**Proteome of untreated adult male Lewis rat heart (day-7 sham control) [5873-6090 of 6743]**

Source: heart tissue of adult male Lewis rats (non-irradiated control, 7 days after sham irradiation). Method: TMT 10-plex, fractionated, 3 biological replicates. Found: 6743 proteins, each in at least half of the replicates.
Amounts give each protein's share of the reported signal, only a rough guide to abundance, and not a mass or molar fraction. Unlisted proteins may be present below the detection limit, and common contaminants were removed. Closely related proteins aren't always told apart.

| symbol | description | share (ppm) |
| --- | --- | --- |
| Rb1 | Retinoblastoma-associated protein | 5.9 |
| Gon7 | GON7, KEOPS complex subunit | 5.9 |
| Dhcr7 | 7-dehydrocholesterol reductase | 5.9 |
| Ebpl | EBP-like | 5.9 |
| Tor4a | Torsin-4A | 5.9 |
| Prorsd1 | Prolyl-tRNA synthetase-associated domain-containing 1 | 5.9 |
| Gp1bb | Platelet glycoprotein Ib beta chain | 5.9 |
| Gprc5b | G protein-coupled receptor, class C, group 5, member B | 5.9 |
| Ubxn2a | UBX domain-containing protein 2A | 5.9 |
| Ccdc80 | Coiled-coil domain-containing protein 80 | 5.9 |
| Clk3 | Dual specificity protein kinase CLK3 | 5.9 |
| Tmed8 | Protein TMED8 | 5.9 |
| Nol9 | Nucleolar protein 9 | 5.9 |
| Smim26 | RGD1566320 (Predicted) | 5.9 |
| Plekhh3 | Pleckstrin homology domain-containing family H member 3 | 5.9 |
| Rbpj | Recombination signal-binding protein for immunoglobulin kappa J region | 5.9 |
| Urb2 | URB2 ribosome biogenesis 2 homolog (S. cerevisiae) | 5.9 |
| Zbtb7a | Zinc finger and BTB domain containing 7a | 5.9 |
| Loxl3 | Lysyl oxidase-like 3 | 5.9 |
| Rbmx2 | RNA-binding motif protein, X-linked 2 | 5.8 |
| Tyk2 | Tyrosine-protein kinase | 5.8 |
| Irf2bp2 | Interferon regulatory factor 2-binding protein 2 | 5.8 |
| Tbc1d20 | TBC1 domain family, member 20 | 5.8 |
| Tcaf2 | TRPM8 channel-associated factor 2 | 5.8 |
| Lama3 | Laminin-5 alpha 3 chain | 5.8 |
| Smg8 | SMG8 nonsense mediated mRNA decay factor | 5.8 |
| Usp16 | Ubiquitin carboxyl-terminal hydrolase 16 | 5.8 |
| Bmper | BMP-binding endothelial regulator | 5.8 |
| Slc26a6 | RCG25530, isoform CRA_c | 5.8 |
| Tnfaip3 | TNF alpha-induced protein 3 | 5.8 |
| Rpp30 | Ribonuclease P/MRP subunit p30 | 5.8 |
| Krr1 | KRR1 small subunit processome component | 5.8 |
| Brd3 | Bromodomain containing 3 (Predicted), isoform CRA_b | 5.8 |
| Hspa1l | Heat shock 70 kDa protein 1-like | 5.7 |
| Arhgap42 | Rho GTPase-activating protein 42 | 5.7 |
| Bop1 | Ribosome biogenesis protein BOP1 | 5.7 |
| Ddx56 | DEAD (Asp-Glu-Ala-Asp) box polypeptide 56 | 5.7 |
| C1d | C1D nuclear receptor co-repressor | 5.7 |
| Mettl9 | Methyltransferase-like protein 9 | 5.7 |
| Cdk4 | Cyclin-dependent kinase 4 | 5.7 |
| Mfsd1 | Major facilitator superfamily domain-containing 1 | 5.7 |
| Mon1a | MON1 homolog A, secretory-trafficking-associated | 5.7 |
| LOC691485 | Hypothetical protein LOC691485 | 5.7 |
| Htra1 | Serine protease HTRA1 | 5.7 |
| Q6TXI2 | LRRGT00017 | 5.7 |
| Nhlrc3 | NHL repeat-containing 3 | 5.7 |
| Pcp4l1 | Purkinje cell protein 4-like 1 | 5.7 |
| Gtf2a1 | Transcription initiation factor IIA subunit 1 | 5.7 |
| Proc | Protein C, isoform CRA_b | 5.7 |
| Csnk1g1 | Casein kinase I isoform gamma-1 | 5.7 |
| Loxl1 | Lysyl oxidase-like 1 | 5.7 |
| Ipo8 | Importin 8 | 5.7 |
| Dpf3 | Double PHD fingers 3 | 5.7 |
| Sh2d3c | SH2 domain containing 3C (Predicted) | 5.7 |
| Prr12 | Proline-rich 12 | 5.7 |
| Dpf2 | D4, zinc and double PHD fingers family 2 (Predicted) | 5.7 |
| Luc7l | LUC7-like | 5.7 |
| Cyth2 | Cytohesin-2 | 5.7 |
| Abcc10 | ATP-binding cassette subfamily C member 10 | 5.7 |
| Pkn3 | Protein SET | 5.6 |
| Pde8a | Phosphodiesterase | 5.6 |
| Arl2bp | ADP-ribosylation factor-like protein 2-binding protein | 5.6 |
| Akap10 | A-kinase-anchoring protein 10 | 5.6 |
| Bud23 | BUD23, rRNA methyltransferase and ribosome maturation factor | 5.6 |
| Men1 | Menin | 5.6 |
| Dhx8 | DEAH-box helicase 8 | 5.6 |
| Dnajc1 | DnaJ heat shock protein family (Hsp40) member C1 | 5.6 |
| Parm1 | Castration induced prostatic apoptosis-related protein 1 | 5.6 |
| Adam9 | ADAM9 | 5.6 |
| Cadm2 | Cell adhesion molecule 2 | 5.6 |
| Rab27b | Ras-related protein Rab-27B | 5.6 |
| Kin | Kin17 DNA and RNA-binding protein | 5.6 |
| Ndufaf8 | NADH:ubiquinone oxidoreductase complex assembly factor 8 | 5.5 |
| Meaf6 | MYST/Esa1-associated factor 6 | 5.5 |
| Nudt10 | Nudix hydrolase 11 | 5.5 |
| Wdr36 | WD repeat domain 36 | 5.5 |
| C1qb | Complement C1q subcomponent subunit B | 5.5 |
| RGD1565685 | RGD1565685 protein | 5.5 |
| Ip6k1 | Inositol hexakisphosphate kinase 1 | 5.5 |
| Ddx47 | DEAD (Asp-Glu-Ala-Asp) box polypeptide 47, isoform CRA_a | 5.5 |
| Tdp2 | Tyrosyl-DNA phosphodiesterase 2 | 5.5 |
| Taf2 | TATA-box-binding protein-associated factor 2 | 5.5 |
| Tab3 | TGF-beta-activated kinase 1 (MAP3K7)-binding protein 3 | 5.5 |
| Cetn3 | Centrin 3 | 5.5 |
| Azi2 | 5-azacytidine-induced protein 2 | 5.5 |
| Rpp40 | Ribonuclease P protein subunit p40 | 5.5 |
| Ubr7 | Ubiquitin protein ligase E3 component n-recognin 7 (putative) | 5.5 |
| Rsbn1l | Round spermatid basic protein 1-like | 5.5 |
| Spry2 | Sprouty RTK-signaling antagonist 2 | 5.5 |
| Washc3 | RCG48807, isoform CRA_a | 5.5 |
| Fut11 | GDP-fucose protein O-fucosyltransferase 4 | 5.5 |
| Gstt1 | Glutathione S-transferase theta 1, isoform CRA_a | 5.5 |
| Rabif | Guanine nucleotide exchange factor MSS4 | 5.5 |
| Sdc3 | Syndecan | 5.5 |
| Casp8 | Caspase-8 | 5.5 |
| Fcer1g | Fcer1g protein | 5.4 |
| Bfar | Bifunctional apoptosis regulator | 5.4 |
| Tk2 | Thymidine kinase 2, mitochondrial | 5.4 |
| Gas2l1 | Growth arrest-specific 2 like 1 (Predicted), isoform CRA_a | 5.4 |
| Mad2l2 | Mitotic spindle assembly checkpoint protein MAD2B | 5.4 |
| Pik3cb | Phosphatidylinositol 4,5-bisphosphate 3-kinase catalytic subunit beta isoform | 5.4 |
| Rbsn | Rabenosyn, RAB effector | 5.4 |
| Uprt | Uracil phosphoribosyltransferase homolog | 5.4 |
| Q9WV64 | Kinesin-like protein KIF1B | 5.4 |
| Tubgcp4 | Gamma-tubulin complex component | 5.4 |
| Pard3 | Partitioning defective 3 homolog | 5.4 |
| Znf24 | Zinc finger protein 24 | 5.4 |
| Mgp | Matrix Gla protein | 5.4 |
| Mdc1 | Mediator of DNA damage checkpoint protein 1 | 5.4 |
| Itm2c | Integral membrane protein 2C | 5.4 |
| Ppp4r2 | Protein phosphatase 4, regulatory subunit 2 | 5.4 |
| Ankrd27 | Ankyrin repeat domain 27 | 5.4 |
| Gfra2 | GDNF receptor-beta | 5.4 |
| Rps6kc1 | Ribosomal protein S6 kinase C1 | 5.4 |
| Nbeal2 | Neurobeachin-like 2 | 5.4 |
| Mpz | Myelin protein P0 | 5.4 |
| Smad5 | Mothers against decapentaplegic homolog 5 | 5.3 |
| Th | Tyrosine 3-monooxygenase | 5.3 |
| Ppp4c | Serine/threonine-protein phosphatase 4 catalytic subunit | 5.3 |
| Q71DI1 | Dermcidin | 5.3 |
| Lzts1 | Leucine zipper putative tumor suppressor 1 | 5.3 |
| Rtp4 | Receptor (chemosensory) transporter protein 4 | 5.3 |
| Riok3 | Serine/threonine-protein kinase RIO3 | 5.3 |
| Smyd4 | SET and MYND domain containing 4 (Predicted) | 5.3 |
| Dph2 | 2-(3-amino-3-carboxypropyl)histidine synthase subunit 2 | 5.3 |
| Tada1 | Transcriptional adapter 1 | 5.3 |
| Plxdc1 | ADP-ribosylation factor-like 12 (Predicted) | 5.3 |
| Rngtt | mRNA-capping enzyme | 5.3 |
| Kdm5a | Lysine demethylase 5A | 5.3 |
| Ap1g2 | AP-1 complex subunit gamma | 5.3 |
| Snapin | SNARE-associated protein Snapin | 5.3 |
| Icam1 | Intercellular adhesion molecule 1 | 5.2 |
| Atg101 | Autophagy-related protein 101 | 5.2 |
| Evi5l | Ecotropic viral integration site 5-like | 5.2 |
| Agap1 | ArfGAP with GTPase domain, ankyrin repeat and PH domain 1 | 5.2 |
| Abcd4 | ATP-binding cassette subfamily D member 4 | 5.2 |
| Nupl2 | Nucleoporin-like 2 | 5.2 |
| Kcnh2 | Voltage-gated inwardly rectifying potassium channel KCNH2 | 5.2 |
| Ccnt1 | Cyclin T1 | 5.2 |
| Pak6 | Non-specific serine/threonine protein kinase | 5.2 |
| Kcnj2 | Inward rectifier potassium channel 2 | 5.2 |
| Q5M951 | UPF0688 protein C1orf174 homolog | 5.2 |
| Dph1 | DPH1 homolog (S. cerevisiae) | 5.2 |
| Mdk | Midkine | 5.1 |
| Dda1 | DET1 and DDB1-associated 1 | 5.1 |
| Nop9 | NOP9 nucleolar protein | 5.1 |
| Paox | Polyamine oxidase | 5.1 |
| Arhgef18 | Rho/Rac guanine nucleotide exchange factor 18 | 5.1 |
| Plod2 | Procollagen-lysine,2-oxoglutarate 5-dioxygenase 2 | 5.1 |
| Asah2 | Neutral ceramidase | 5.1 |
| Gtf2b | Transcription initiation factor IIB | 5.1 |
| B4galt1 | Beta-1,4-galactosyltransferase 1 | 5.1 |
| Nsd3 | Nuclear receptor-binding SET domain protein 3 | 5.1 |
| Cd82 | Tetraspanin | 5.1 |
| Nckap1l | NCK associated protein 1 like (Predicted) | 5.1 |
| Pi16 | Peptidase inhibitor 16 | 5.1 |
| RGD1307947 | Similar to RIKEN cDNA C430008C19 | 5.1 |
| Slc35b2 | D-serine modulator-1 | 5.1 |
| Txlng | Taxilin gamma | 5.1 |
| Ankrd52 | Ankyrin repeat domain 52 | 5.1 |
| UGT1 | UDP-glucuronosyltransferase | 5.1 |
| Cnksr3 | Connector enhancer of kinase suppressor of ras 3 | 5.1 |
| LOC291863 | Carboxylic ester hydrolase | 5 |
| Rbm45 | Developmentally regulated RNA-binding protein 1 | 5 |
| Pus7 | Pseudouridylate synthase 7 | 5 |
| Atp1b2 | Sodium/potassium-transporting ATPase subunit beta-2 | 5 |
| Brd2 | Bromodomain-containing protein 2 | 5 |
| Dusp11 | RNA/RNP complex-1-interacting phosphatase | 5 |
| Masp1 | Mannan-binding lectin serine protease 1 | 5 |
| Trub1 | Pseudouridylate synthase TRUB1 | 5 |
| Neurl4 | G protein pathway suppressor 2 (Predicted) | 5 |
| Nedd1 | Neural precursor cell-expressed, developmentally down-regulated 1 | 5 |
| Nppa | Natriuretic peptide A | 5 |
| Aldh1a2 | Retinal dehydrogenase 2 | 5 |
| Mgst1 | Microsomal glutathione S-transferase 1 | 5 |
| Dicer1 | Dicer 1 ribonuclease III | 5 |
| Pofut1 | GDP-fucose protein O-fucosyltransferase 1 | 5 |
| Pigo | Phosphatidylinositol glycan anchor biosynthesis, class O | 5 |
| LOC100910755 | RUN and FYVE domain-containing 2 | 5 |
| Kcnab2 | Voltage-gated potassium channel subunit beta-2 | 5 |
| Unc5b | Netrin receptor UNC5B | 5 |
| Tie1 | Tie1 protein | 5 |
| Plxdc2 | Plexin domain containing 2 (Predicted) | 5 |
| Anapc7 | Anaphase promoting complex subunit 7 (Predicted) | 5 |
| Tp53bp2 | Tumor protein p53-binding protein, 2 | 5 |
| Ass1 | Argininosuccinate synthase | 4.9 |
| Slc25a17 | Slc25a17 protein | 4.9 |
| Taf4 | TATA-box binding protein associated factor 4 | 4.9 |
| Spast | Spastin | 4.9 |
| Rab27a | Ras-related protein Rab-27A | 4.9 |
| P2rx4 | P2X purinoceptor 4 | 4.9 |
| Riok2 | RIO kinase 2 | 4.9 |
| RGD1305350 | Similar to RIKEN cDNA 2510039O18 | 4.9 |
| Slc22a23 | Slc22a23 protein | 4.9 |
| Igf1r | Insulin-like growth factor 1 receptor | 4.9 |
| Zbtb47 | Zinc finger and BTB domain-containing 47 | 4.9 |
| Ttc5 | Tetratricopeptide repeat protein 5 | 4.9 |
| Paxbp1 | PAX3 and PAX7-binding protein 1 | 4.9 |
| Bloc1s3 | Biogenesis of lysosome-related organelles complex 1 subunit 3 | 4.9 |
| Arid4b | AT-rich interactive domain-containing protein 4B-like | 4.9 |
| Selenow | Selenoprotein W | 4.9 |
| Gramd2b | GRAM domain-containing protein 2B | 4.9 |
| Psd3 | Pleckstrin and Sec7 domain-containing 3 | 4.9 |
| Kcp | Kielin/chordin-like protein | 4.9 |
| Scara5 | Scavenger receptor class A member 5 | 4.9 |
| Pxdc1 | PX domain-containing protein 1 | 4.9 |
| Tmtc4 | Transmembrane and tetratricopeptide repeat-containing 4 | 4.9 |
| Pawr | PRKC apoptosis WT1 regulator protein | 4.9 |
| Rnasel | 2',5'-oligoisoadenylate synthetase-dependent ribonuclease L | 4.8 |
| Dkk3 | Dickkopf WNT-signaling pathway inhibitor 3 | 4.8 |
| Slc43a1 | Solute carrier family 43 member 1 | 4.8 |
| Ttc13 | Tetratricopeptide repeat domain 13 | 4.8 |
| Pigu | GPI-anchor transamidase component PIGU | 4.8 |
| Emsy | EMSY BRCA2-interacting transcriptional repressor | 4.8 |
| Tsc22d3 | TSC22 domain family protein 3 | 4.8 |
| Sephs2 |  | 4.8 |
| Q5RJT0 | Ashwin | 4.8 |
| Commd1 | Commd1 protein | 4.8 |